## LCP2 (Lymphocyte cytosolic protein 2), Sus scrofa

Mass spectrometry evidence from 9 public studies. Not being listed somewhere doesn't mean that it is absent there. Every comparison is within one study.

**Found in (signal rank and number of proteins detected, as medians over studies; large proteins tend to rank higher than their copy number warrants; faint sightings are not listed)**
- peripheral blood mononuclear cells [#560 of 2800 (1 study)]
- right ventricle [#1600 of 5000 (1 study)]
- lung [#1900 of 6100 (1 study)]
- granulosa cells [#1400 of 3100 (1 study)]
- lung [#1300 of 2800 (2 studies, 620 to 2100)]
- left atrium [#1800 of 5200 (1 study)]
- airway leukocytes [#1300 of 2400 (1 study)]
- left ventricle [#1800 of 5000 (1 study)]
- right atrium [#2200 of 5200 (1 study)]
- lung lower lobe [#1800 of 3200 (1 study)]
- lung upper lobe [#1700 of 2900 (1 study)]
- jejunum [#2000 of 3500 (1 study)]
- proximal colon [#2300 of 3500 (1 study)]